## Chromosome-associated kinesin KIF4 (kif4), Xenopus laevis [Q91784]

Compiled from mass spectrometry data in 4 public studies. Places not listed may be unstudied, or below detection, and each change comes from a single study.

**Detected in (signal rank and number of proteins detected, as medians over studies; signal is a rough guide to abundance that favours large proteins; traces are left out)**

• oocytes	#3200 of 5100 (1 study)

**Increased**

• UV-C irradiated DNA vs untreated DNA [sperm chromatin re-isolated from Xenopus laevis egg extract]: 1.8-fold (n=4)

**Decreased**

• dexamethasone (72 h) vs not induced [Xenopus laevis A6-MCI kidney epithelial cells (inducible Multicilin)]: quantified only in not induced (n=3)
• Polk depletion vs mock depletion, on UV-C treated sperm chromatin [chromatin-bound proteins from sperm chromatin incubated in Xenopus laevis egg extract]: 2.2-fold (n=4)
• Rev1 depletion vs mock depletion, on UV-C treated sperm chromatin [chromatin-bound proteins from sperm chromatin incubated in Xenopus laevis egg extract]: 1.7-fold (n=4)

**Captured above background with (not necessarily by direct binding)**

• SCAI-N antibody pull-down vs control IgG [antibody pull-downs from Xenopus laevis egg extract]: 34-fold (n=4)